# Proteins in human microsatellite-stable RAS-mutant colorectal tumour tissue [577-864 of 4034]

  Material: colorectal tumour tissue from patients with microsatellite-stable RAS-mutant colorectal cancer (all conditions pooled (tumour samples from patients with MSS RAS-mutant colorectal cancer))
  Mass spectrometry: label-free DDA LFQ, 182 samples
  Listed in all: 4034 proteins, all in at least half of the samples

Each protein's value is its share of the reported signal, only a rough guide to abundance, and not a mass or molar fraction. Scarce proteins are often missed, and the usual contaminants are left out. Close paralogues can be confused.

577. Small ribosomal subunit protein eS28 (RPS28) [P62857]  0.029%
578. Heterogeneous nuclear ribonucleoprotein A/B (HNRNPAB) [Q99729]  0.029%
579. Glyoxalase domain-containing protein 4 (GLOD4) [Q9HC38]  0.029%
580. Obg-like ATPase 1 (OLA1) [Q9NTK5]  0.028%
581. Pre-mRNA-processing-splicing factor 8 (PRPF8) [Q6P2Q9]  0.028%
582. Splicing factor 3B subunit 1 (SF3B1) [O75533]  0.028%
583. Isoleucine--tRNA ligase, mitochondrial (IARS2) [Q9NSE4]  0.028%
584. Copine-3 (CPNE3) [O75131]  0.028%
585. Isoleucine--tRNA ligase, cytoplasmic (IARS1) [P41252]  0.028%
586. Annexin A7 (ANXA7) [P20073]  0.028%
587. Tumor protein D52 (TPD52) [P55327]  0.028%
588. Reticulon-4 (RTN4) [Q9NQC3]  0.028%
589. Transthyretin (TTR) [P02766]  0.028%
590. Hsp90 co-chaperone Cdc37 (CDC37) [Q16543]  0.028%
591. Kinectin (KTN1) [Q86UP2]  0.028%
592. Fructose-bisphosphate aldolase C (ALDOC) [P09972]  0.028%
593. 4-trimethylaminobutyraldehyde dehydrogenase (ALDH9A1) [P49189]  0.028%
594. Trifunctional purine biosynthetic protein adenosine-3 (GART) [P22102]  0.028%
595. Proliferating cell nuclear antigen (PCNA) [P12004]  0.028%
596. Serine--tRNA ligase, cytoplasmic (SARS1) [P49591]  0.028%
597. Proteasome subunit beta type-8 (PSMB8) [P28062]  0.028%
598. Perilipin-3 (PLIN3) [O60664]  0.028%
599. SH3 domain-binding glutamic acid-rich-like protein 3 (SH3BGRL3) [Q9H299]  0.027%
600. Large ribosomal subunit protein eL32 (RPL32) [P62910]  0.027%
601. Y-box-binding protein 1 (YBX1) [P67809]  0.027%
602. Complement component 1 Q subcomponent-binding protein, mitochondrial (C1QBP) [Q07021]  0.027%
603. Poly [ADP-ribose] polymerase 1 (PARP1) [P09874]  0.027%
604. Pyruvate dehydrogenase E1 component subunit alpha, somatic form, mitochondrial (PDHA1) [P08559]  0.027%
605. Small ribosomal subunit protein uS17 (RPS11) [P62280]  0.027%
606. Calpain small subunit 1 (CAPNS1) [P04632]  0.027%
607. DNA damage-binding protein 1 (DDB1) [Q16531]  0.027%
608. Adipocyte plasma membrane-associated protein (APMAP) [Q9HDC9]  0.027%
609. Large ribosomal subunit protein eL14 (RPL14) [P50914]  0.027%
610. Basement membrane-specific heparan sulfate proteoglycan core protein (HSPG2) [P98160]  0.026%
611. Extended synaptotagmin-1 (ESYT1) [Q9BSJ8]  0.026%
612. Eukaryotic translation initiation factor 2 subunit 1 (EIF2S1) [P05198]  0.026%
613. Calcium-activated chloride channel regulator 1 (CLCA1) [A8K7I4]  0.026%
614. Splicing factor 3B subunit 3 (SF3B3) [Q15393]  0.026%
615. Splicing factor U2AF 65 kDa subunit (U2AF2) [P26368]  0.026%
616. Zinc finger RNA-binding protein (ZFR) [Q96KR1]  0.026%
617. Small ribosomal subunit protein uS10 (RPS20) [P60866]  0.026%
618. Septin-11 (SEPTIN11) [Q9NVA2]  0.026%
619. Ubiquitin carboxyl-terminal hydrolase 5 (USP5) [P45974]  0.026%
620. RuvB-like 1 (RUVBL1) [Q9Y265]  0.026%
621. Translocon-associated protein subunit delta (SSR4) [P51571]  0.026%
622. Actin-related protein 2/3 complex subunit 5 (ARPC5) [O15511]  0.026%
623. Beta-2-glycoprotein 1 (APOH) [P02749]  0.026%
624. Small ribosomal subunit protein uS8 (RPS15A) [P62244]  0.026%
625. Alpha-aminoadipic semialdehyde dehydrogenase (ALDH7A1) [P49419]  0.026%
626. Tryptase alpha/beta-1 (TPSAB1/TPSB2) [Q15661]  0.026%
627. Protein S100-A4 (S100A4) [P26447]  0.026%
628. ATP-dependent RNA helicase DHX15 (DHX15) [O43143]  0.026%
629. UV excision repair protein RAD23 homolog B (RAD23B) [P54727]  0.026%
630. Scaffold protein ILK (ILK) [Q13418]  0.026%
631. 26S proteasome regulatory subunit 6A (PSMC3) [P17980]  0.026%
632. Eukaryotic translation initiation factor 6 (EIF6) [P56537]  0.025%
633. ADP-ribosylation factor 4 (ARF4) [P18085]  0.025%
634. Nesprin-1 (SYNE1) [Q8NF91]  0.025%
635. Septin-9 (SEPTIN9) [Q9UHD8]  0.025%
636. Small nuclear ribonucleoprotein Sm D2 (SNRPD2) [P62316]  0.025%
637. Eosinophil peroxidase (EPX) [P11678]  0.025%
638. Cytochrome c oxidase subunit 7A2, mitochondrial (COX7A2) [P14406]  0.025%
639. Coronin-1B (CORO1B) [Q9BR76]  0.025%
640. Dolichyl-diphosphooligosaccharide--protein glycosyltransferase subunit STT3A (STT3A) [P46977]  0.025%
641. Protein NDRG1 (NDRG1) [Q92597]  0.025%
642. Very-long-chain 3-oxoacyl-CoA reductase (HSD17B12) [Q53GQ0]  0.025%
643. Calcyclin-binding protein (CACYBP) [Q9HB71]  0.025%
644. Nucleosome assembly protein 1-like 1 (NAP1L1) [P55209]  0.025%
645. Collagen alpha-2(VI) chain (COL6A2) [P12110]  0.025%
646. Src substrate cortactin (CTTN) [Q14247]  0.025%
647. Cytochrome c1, heme protein, mitochondrial (CYC1) [P08574]  0.025%
648. Unconventional myosin-Id (MYO1D) [O94832]  0.025%
649. Cadherin-1 (CDH1) [P12830]  0.025%
650. Large ribosomal subunit protein eL28 (RPL28) [P46779]  0.025%
651. Biglycan (BGN) [P21810]  0.024%
652. Cytochrome c oxidase subunit 5B, mitochondrial (COX5B) [P10606]  0.024%
653. 26S proteasome regulatory subunit 8 (PSMC5) [P62195]  0.024%
654. Glutathione reductase, mitochondrial (GSR) [P00390]  0.024%
655. Cell division control protein 42 homolog (CDC42) [P60953]  0.024%
656. sn-1-specific diacylglycerol lipase ABHD11 (ABHD11) [Q8NFV4]  0.024%
657. V-type proton ATPase catalytic subunit A (ATP6V1A) [P38606]  0.024%
658. RuvB-like 2 (RUVBL2) [Q9Y230]  0.024%
659. Small ribosomal subunit protein eS24 (RPS24) [P62847]  0.024%
660. Ras GTPase-activating protein-binding protein 1 (G3BP1) [Q13283]  0.024%
661. Eukaryotic initiation factor 4A-III (EIF4A3) [P38919]  0.024%
662. Pyridoxal-dependent decarboxylase domain-containing protein 1 (PDXDC1) [Q6P996]  0.024%
663. Eukaryotic translation initiation factor 3 subunit C (EIF3C/EIF3CL) [Q99613]  0.024%
664. 26S proteasome regulatory subunit 10B (PSMC6) [P62333]  0.024%
665. Peptidyl-prolyl cis-trans isomerase FKBP3 (FKBP3) [Q00688]  0.024%
666. Large ribosomal subunit protein eL20 (RPL18A) [Q02543]  0.024%
667. RNA-binding protein Raly (RALY) [Q9UKM9]  0.024%
668. Tumor protein D54 (TPD52L2) [O43399]  0.024%
669. Malectin (MLEC) [Q14165]  0.024%
670. Proteasome subunit alpha type-3 (PSMA3) [P25788]  0.023%
671. Calponin-3 (CNN3) [Q15417]  0.023%
672. Dipeptidyl peptidase 3 (DPP3) [Q9NY33]  0.023%
673. Serine/threonine-protein phosphatase 2A catalytic subunit alpha isoform (PPP2CA) [P67775]  0.023%
674. Serine-threonine kinase receptor-associated protein (STRAP) [Q9Y3F4]  0.023%
675. Microtubule-associated protein RP/EB family member 1 (MAPRE1) [Q15691]  0.023%
676. Protein ERGIC-53 (LMAN1) [P49257]  0.023%
677. Presequence protease, mitochondrial (PITRM1) [Q5JRX3]  0.023%
678. Palladin (PALLD) [Q8WX93]  0.023%
679. Sterol carrier protein 2 (SCP2) [P22307]  0.023%
680. Vasodilator-stimulated phosphoprotein (VASP) [P50552]  0.023%
681. S-adenosylmethionine synthase isoform type-2 (MAT2A) [P31153]  0.023%
682. Protein arginine N-methyltransferase 1 (PRMT1) [Q99873]  0.023%
683. Ubiquitin thioesterase OTUB1 (OTUB1) [Q96FW1]  0.023%
684. Large ribosomal subunit protein eL38 (RPL38) [P63173]  0.023%
685. Acylamino-acid-releasing enzyme (APEH) [P13798]  0.023%
686. Large ribosomal subunit protein uL14 (RPL23) [P62829]  0.023%
687. Glutathione peroxidase 1 (GPX1) [P07203]  0.023%
688. 26S proteasome non-ATPase regulatory subunit 1 (PSMD1) [Q99460]  0.023%
689. Tenascin (TNC) [P24821]  0.023%
690. Amine oxidase [flavin-containing] A (MAOA) [P21397]  0.023%
691. Synaptic vesicle membrane protein VAT-1 homolog (VAT1) [Q99536]  0.023%
692. Cytochrome b-c1 complex subunit 7 (UQCRB) [P14927]  0.023%
693. Ras-related protein Rab-5C (RAB5C) [P51148]  0.023%
694. Versican core protein (VCAN) [P13611]  0.023%
695. Nucleobindin-1 (NUCB1) [Q02818]  0.022%
696. Alpha-1-antichymotrypsin (SERPINA3) [P01011]  0.022%
697. Signal recognition particle 9 kDa protein (SRP9) [P49458]  0.022%
698. Protein NipSnap homolog 1 (NIPSNAP1) [Q9BPW8]  0.022%
699. Antithrombin-III (SERPINC1) [P01008]  0.022%
700. GTP:AMP phosphotransferase AK3, mitochondrial (AK3) [Q9UIJ7]  0.022%
701. Tyrosine--tRNA ligase, cytoplasmic (YARS1) [P54577]  0.022%
702. Cytochrome c oxidase subunit 6B1 (COX6B1) [P14854]  0.022%
703. DNA topoisomerase 1 (TOP1) [P11387]  0.022%
704. Mitochondrial import receptor subunit TOM70 (TOMM70) [O94826]  0.022%
705. Electrogenic aspartate/glutamate antiporter SLC25A13, mitochondrial (SLC25A13) [Q9UJS0]  0.022%
706. Glutamine amidotransferase-like class 1 domain-containing protein 3, mitochondrial (GATD3) [P0DPI2]  0.022%
707. Putative protein-lysine deacylase ABHD14B (ABHD14B) [Q96IU4]  0.022%
708. Ubiquitin-conjugating enzyme E2 variant 2 (UBE2V2) [Q15819]  0.022%
709. CD9 antigen (CD9) [P21926]  0.022%
710. Neutrophil defensin 1 (DEFA1) [P59665]  0.022%
711. Pre-mRNA-processing factor 19 (PRPF19) [Q9UMS4]  0.022%
712. Peptidyl-prolyl cis-trans isomerase FKBP1A (FKBP1A) [P62942]  0.021%
713. Integrin alpha-6 (ITGA6) [P23229]  0.021%
714. Unconventional myosin-Ic (MYO1C) [O00159]  0.021%
715. Serpin B5 (SERPINB5) [P36952]  0.021%
716. Inter-alpha-trypsin inhibitor heavy chain H2 (ITIH2) [P19823]  0.021%
717. Heterogeneous nuclear ribonucleoprotein A0 (HNRNPA0) [Q13151]  0.021%
718. Alpha-soluble NSF attachment protein (NAPA) [P54920]  0.021%
719. Protein transport protein Sec31A (SEC31A) [O94979]  0.021%
720. GDP-L-fucose synthase (GFUS) [Q13630]  0.021%
721. Large ribosomal subunit protein eL21 (RPL21) [P46778]  0.021%
722. Tyrosine-protein phosphatase non-receptor type 6 (PTPN6) [P29350]  0.021%
723. 26S proteasome regulatory subunit 7 (PSMC2) [P35998]  0.021%
724. Signal recognition particle 14 kDa protein (SRP14) [P37108]  0.021%
725. Rab GDP dissociation inhibitor alpha (GDI1) [P31150]  0.021%
726. 26S proteasome non-ATPase regulatory subunit 13 (PSMD13) [Q9UNM6]  0.021%
727. Adenylate kinase isoenzyme 1 (AK1) [P00568]  0.021%
728. Isocitrate dehydrogenase [NAD] subunit alpha, mitochondrial (IDH3A) [P50213]  0.021%
729. ATP synthase F(0) complex subunit g, mitochondrial (ATP5MG) [O75964]  0.021%
730. Phosphopentomutase (PGM2) [Q96G03]  0.021%
731. Small ribosomal subunit protein eS21 (RPS21) [P63220]  0.021%
732. Proteasome subunit alpha type-2 (PSMA2) [P25787]  0.021%
733. Large ribosomal subunit protein eL19 (RPL19) [P84098]  0.021%
734. Myosin light chain kinase, smooth muscle (MYLK) [Q15746]  0.021%
735. Nucleolar RNA helicase 2 (DDX21) [Q9NR30]  0.02%
736. Protein RCC2 (RCC2) [Q9P258]  0.02%
737. Aflatoxin B1 aldehyde reductase member 2 (AKR7A2) [O43488]  0.02%
738. Single-stranded DNA-binding protein, mitochondrial (SSBP1) [Q04837]  0.02%
739. Ubiquitin-conjugating enzyme E2 L3 (UBE2L3/UBE2L5) [P68036]  0.02%
740. Lon protease homolog, mitochondrial (LONP1) [P36776]  0.02%
741. Adapter SH3BGRL (SH3BGRL) [O75368]  0.02%
742. Serine/threonine-protein kinase PAK 2 (PAK2) [Q13177]  0.02%
743. RNA-binding protein FUS (FUS) [P35637]  0.02%
744. Sorbitol dehydrogenase (SORD) [Q00796]  0.02%
745. Glyoxylate reductase/hydroxypyruvate reductase (GRHPR) [Q9UBQ7]  0.02%
746. SUMO-conjugating enzyme UBC9 (UBE2I) [P63279]  0.02%
747. EH domain-containing protein 2 (EHD2) [Q9NZN4]  0.02%
748. Eukaryotic peptide chain release factor GTP-binding subunit ERF3A (GSPT1) [P15170]  0.02%
749. E3 ubiquitin-protein ligase HUWE1 (HUWE1) [Q7Z6Z7]  0.02%
750. 3-hydroxyisobutyrate dehydrogenase, mitochondrial (HIBADH) [P31937]  0.02%
751. General vesicular transport factor p115 (USO1) [O60763]  0.02%
752. Thy-1 membrane glycoprotein (THY1) [P04216]  0.02%
753. Cocaine esterase (CES2) [O00748]  0.02%
754. Stathmin (STMN1) [P16949]  0.02%
755. Glycerol-3-phosphate dehydrogenase, mitochondrial (GPD2) [P43304]  0.02%
756. Activator of 90 kDa heat shock protein ATPase homolog 1 (AHSA1) [O95433]  0.02%
757. 116 kDa U5 small nuclear ribonucleoprotein component (EFTUD2) [Q15029]  0.02%
758. EF-hand domain-containing protein D2 (EFHD2) [Q96C19]  0.02%
759. Ubiquitin carboxyl-terminal hydrolase 7 (USP7) [Q93009]  0.02%
760. Carnitine O-palmitoyltransferase 2, mitochondrial (CPT2) [P23786]  0.02%
761. ELAV-like protein 1 (ELAVL1) [Q15717]  0.02%
762. Omega-amidase NIT2 (NIT2) [Q9NQR4]  0.02%
763. V-type proton ATPase subunit B, brain isoform (ATP6V1B2) [P21281]  0.02%
764. EH domain-containing protein 1 (EHD1) [Q9H4M9]  0.019%
765. Bifunctional 3'-phosphoadenosine 5'-phosphosulfate synthase 2 (PAPSS2) [O95340]  0.019%
766. Large ribosomal subunit protein uL2 (RPL8) [P62917]  0.019%
767. Golgi apparatus protein 1 (GLG1) [Q92896]  0.019%
768. Dihydrolipoyllysine-residue succinyltransferase component of 2-oxoglutarate dehydrogenase complex, mitochondrial (DLST) [P36957]  0.019%
769. Mitochondrial proton/calcium exchanger protein (LETM1) [O95202]  0.019%
770. Large ribosomal subunit protein eL24 (RPL24) [P83731]  0.019%
771. Heterogeneous nuclear ribonucleoprotein U-like protein 1 (HNRNPUL1) [Q9BUJ2]  0.019%
772. Mesencephalic astrocyte-derived neurotrophic factor (MANF) [P55145]  0.019%
773. Small ubiquitin-related modifier 2 (SUMO2) [P61956]  0.019%
774. Transmembrane 9 superfamily member 2 (TM9SF2) [Q99805]  0.019%
775. Protein DEK (DEK) [P35659]  0.019%
776. Large ribosomal subunit protein eL36 (RPL36) [Q9Y3U8]  0.019%
777. 6-phosphogluconolactonase (PGLS) [O95336]  0.019%
778. TATA-binding protein-associated factor 2N (TAF15) [Q92804]  0.019%
779. Splicing factor 3A subunit 1 (SF3A1) [Q15459]  0.019%
780. Thrombospondin-1 (THBS1) [P07996]  0.019%
781. Echinoderm microtubule-associated protein-like 4 (EML4) [Q9HC35]  0.019%
782. Testin (TES) [Q9UGI8]  0.019%
783. Proteasome subunit beta type-4 (PSMB4) [P28070]  0.019%
784. Nuclear mitotic apparatus protein 1 (NUMA1) [Q14980]  0.019%
785. Drebrin-like protein (DBNL) [Q9UJU6]  0.019%
786. Copine-1 (CPNE1) [Q99829]  0.019%
787. Protein FAM3D (FAM3D) [Q96BQ1]  0.019%
788. Nucleosome assembly protein 1-like 4 (NAP1L4) [Q99733]  0.019%
789. Quinone oxidoreductase (CRYZ) [Q08257]  0.019%
790. Prothrombin (F2) [P00734]  0.019%
791. Zyxin (ZYX) [Q15942]  0.019%
792. Cytoplasmic FMR1-interacting protein 1 (CYFIP1) [Q7L576]  0.019%
793. Succinate dehydrogenase [ubiquinone] iron-sulfur subunit, mitochondrial (SDHB) [P21912]  0.019%
794. HLA class II histocompatibility antigen, DR alpha chain (HLA-DRA) [P01903]  0.019%
795. Nucleoprotein TPR (TPR) [P12270]  0.019%
796. AP-2 complex subunit alpha-1 (AP2A1) [O95782]  0.019%
797. Alpha-centractin (ACTR1A) [P61163]  0.019%
798. Large ribosomal subunit protein uL16 (RPL10) [P27635]  0.018%
799. Hypoxanthine-guanine phosphoribosyltransferase (HPRT1) [P00492]  0.018%
800. Tubulin--tyrosine ligase-like protein 12 (TTLL12) [Q14166]  0.018%
801. Eukaryotic translation initiation factor 4H (EIF4H) [Q15056]  0.018%
802. Serine/arginine-rich splicing factor 2 (SRSF2) [Q01130]  0.018%
803. Splicing factor 3B subunit 2 (SF3B2) [Q13435]  0.018%
804. Fermitin family homolog 2 (FERMT2) [Q96AC1]  0.018%
805. 26S proteasome non-ATPase regulatory subunit 3 (PSMD3) [O43242]  0.018%
806. Aminoacyl tRNA synthase complex-interacting multifunctional protein 1 (AIMP1) [Q12904]  0.018%
807. Eukaryotic translation initiation factor 2 subunit 2 (EIF2S2) [P20042]  0.018%
808. Tubulin alpha-1A chain (TUBA1A) [Q71U36]  0.018%
809. Heterochromatin protein 1-binding protein 3 (HP1BP3) [Q5SSJ5]  0.018%
810. Ubiquitin carboxyl-terminal hydrolase isozyme L3 (UCHL3) [P15374]  0.018%
811. Protein phosphatase 1 regulatory subunit 7 (PPP1R7) [Q15435]  0.018%
812. Macrophage migration inhibitory factor (MIF) [P14174]  0.018%
813. Large ribosomal subunit protein eL31 (RPL31) [P62899]  0.018%
814. Methionine--tRNA ligase, cytoplasmic (MARS1) [P56192]  0.018%
815. Plasma protease C1 inhibitor (SERPING1) [P05155]  0.018%
816. Histidine--tRNA ligase, cytoplasmic (HARS1) [P12081]  0.018%
817. Methylcrotonoyl-CoA carboxylase beta chain, mitochondrial (MCCC2) [Q9HCC0]  0.018%
818. Proteasome subunit beta type-2 (PSMB2) [P49721]  0.018%
819. Fructose-1,6-bisphosphatase 1 (FBP1) [P09467]  0.018%
820. Regulator of nonsense transcripts 1 (UPF1) [Q92900]  0.018%
821. NAD(P)H dehydrogenase [quinone] 1 (NQO1) [P15559]  0.018%
822. Cell surface A33 antigen (GPA33) [Q99795]  0.017%
823. Band 3 anion transport protein (SLC4A1) [P02730]  0.017%
824. Coactosin-like protein (COTL1) [Q14019]  0.017%
825. Oxygen-dependent coproporphyrinogen-III oxidase, mitochondrial (CPOX) [P36551]  0.017%
826. Succinate--CoA ligase [ADP-forming] subunit beta, mitochondrial (SUCLA2) [Q9P2R7]  0.017%
827. Kininogen-1 (KNG1) [P01042]  0.017%
828. Fascin (FSCN1) [Q16658]  0.017%
829. Large ribosomal subunit protein uL29 (RPL35) [P42766]  0.017%
830. Small ribosomal subunit protein eS17 (RPS17) [P08708]  0.017%
831. Non-secretory ribonuclease (RNASE2) [P10153]  0.017%
832. Protein-L-isoaspartate(D-aspartate) O-methyltransferase (PCMT1) [P22061]  0.017%
833. Keratin, type I cytoskeletal 20 (KRT20) [P35900]  0.017%
834. Sucrase-isomaltase, intestinal (SI) [P14410]  0.017%
835. Ribose-phosphate pyrophosphokinase 2 (PRPS2) [P11908]  0.017%
836. Stomatin-like protein 2, mitochondrial (STOML2) [Q9UJZ1]  0.017%
837. Protein transport protein Sec23B (SEC23B) [Q15437]  0.017%
838. Calpastatin (CAST) [P20810]  0.017%
839. Chloride intracellular channel protein 4 (CLIC4) [Q9Y696]  0.017%
840. Cell cycle and apoptosis regulator protein 2 (CCAR2) [Q8N163]  0.017%
841. NAD-dependent malic enzyme, mitochondrial (ME2) [P23368]  0.017%
842. PRA1 family protein 3 (ARL6IP5) [O75915]  0.017%
843. Protein SGT1 homolog (SUGT1) [Q9Y2Z0]  0.017%
844. Membrane-associated progesterone receptor component 1 (PGRMC1) [O00264]  0.017%
845. Argininosuccinate lyase (ASL) [P04424]  0.017%
846. Early endosome antigen 1 (EEA1) [Q15075]  0.017%
847. Inter-alpha-trypsin inhibitor heavy chain H1 (ITIH1) [P19827]  0.017%
848. Small ribosomal subunit protein eS27 (RPS27) [P42677]  0.017%
849. Dynamin-like GTPase OPA1, mitochondrial (OPA1) [O60313]  0.016%
850. Exportin-1 (XPO1) [O14980]  0.016%
851. Acid ceramidase (ASAH1) [Q13510]  0.016%
852. Histone-binding protein RBBP7 (RBBP7) [Q16576]  0.016%
853. Farnesyl pyrophosphate synthase (FDPS) [P14324]  0.016%
854. Eukaryotic translation initiation factor 3 subunit I (EIF3I) [Q13347]  0.016%
855. Constitutive coactivator of PPAR-gamma-like protein 1 (FAM120A) [Q9NZB2]  0.016%
856. Proteasome subunit beta type-3 (PSMB3) [P49720]  0.016%
857. Hexokinase-2 (HK2) [P52789]  0.016%
858. Tubulin alpha-4A chain (TUBA4A) [P68366]  0.016%
859. KH domain-containing, RNA-binding, signal transduction-associated protein 1 (KHDRBS1) [Q07666]  0.016%
860. Eukaryotic translation initiation factor 3 subunit L (EIF3L) [Q9Y262]  0.016%
861. Ubiquitin carboxyl-terminal hydrolase 14 (USP14) [P54578]  0.016%
862. Vesicle-associated membrane protein-associated protein A (VAPA) [Q9P0L0]  0.016%
863. cAMP-dependent protein kinase type II-alpha regulatory subunit (PRKAR2A) [P13861]  0.016%
864. Integrin beta-4 (ITGB4) [P16144]  0.016%